## DHX16 (Uncharacterized protein), Cavia porcellus

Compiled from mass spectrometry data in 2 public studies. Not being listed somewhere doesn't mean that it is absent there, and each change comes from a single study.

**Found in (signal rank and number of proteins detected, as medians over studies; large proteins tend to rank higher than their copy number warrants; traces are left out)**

* retina — #1500 of 6600 (1 study)
* choroid — #4400 of 6700 (1 study)

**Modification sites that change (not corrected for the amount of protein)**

* S162 phosphorylation (XP_003461049.1): aortic constriction plus isoproterenol heart failure vs sham control, in left ventricle free wall of guinea pig hearts: 1.3x higher (n=4)